## Chlamydomonas reinhardtii CHLRE_17g701200v5 Large ribosomal subunit protein eL14 domain-containing protein

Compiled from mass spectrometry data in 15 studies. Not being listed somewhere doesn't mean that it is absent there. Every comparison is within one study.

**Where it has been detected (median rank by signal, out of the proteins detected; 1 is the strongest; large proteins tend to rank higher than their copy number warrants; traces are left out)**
  cultured cells [#77 of 2600 (11 studies, middle half 70 to 220)]

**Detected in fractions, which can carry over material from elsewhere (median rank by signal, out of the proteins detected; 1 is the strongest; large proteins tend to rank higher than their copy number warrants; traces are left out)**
  cultured cells, thylakoids [#170 of 2200 (1 study)]
  culture medium [#76 of 450 (1 study)]
  cultured cells, nucleus [#83 of 460 (1 study)]
  cultured cells, membranes [#250 of 1800 (1 study)]

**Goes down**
  very low CO2 (24 h) vs high CO2, in wild type, in Chlamydomonas reinhardtii CC-4349 cells grown photoautotrophically: 1.6x (n=6)